Title: Leishmania mexicana Putative aldehyde dehydrogenase (LMXM_36_5180)

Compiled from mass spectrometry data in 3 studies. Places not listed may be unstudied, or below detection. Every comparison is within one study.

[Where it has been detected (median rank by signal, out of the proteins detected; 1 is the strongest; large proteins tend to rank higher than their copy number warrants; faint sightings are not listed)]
- cultured cells: rank 310 of 500 (1 study)

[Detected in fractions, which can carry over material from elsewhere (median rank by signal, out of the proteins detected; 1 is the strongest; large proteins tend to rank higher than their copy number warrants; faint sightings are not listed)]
- metacyclic promastigotes, flagella (Leishmania amazonensis with Leishmania mexicana with Leishmania infantum): rank 1900 of 9100 (1 study)

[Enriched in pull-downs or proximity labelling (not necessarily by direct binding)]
- probe 1 pull-down vs DMSO no-probe control, in live Leishmania mexicana promastigotes, streptavidin pull-down after click-chemistry labelling: 2.1-fold (n=2)